# MCU mitochondrial calcium uniporter, Equus caballus

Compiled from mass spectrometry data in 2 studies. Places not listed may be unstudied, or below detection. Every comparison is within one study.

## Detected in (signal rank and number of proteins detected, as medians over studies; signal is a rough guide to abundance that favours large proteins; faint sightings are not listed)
right atrium; rank 2400 of 4800 (1 study)
deep digital flexor tendon; rank 2300 of 3900 (1 study)
common digital extensor tendon; rank 2400 of 3800 (1 study)
left ventricle; rank 2600 of 4500 (1 study)
right ventricle; rank 2600 of 4600 (1 study)
superficial digital flexor tendon; rank 2700 of 4600 (1 study)
left atrium; rank 2800 of 4500 (1 study)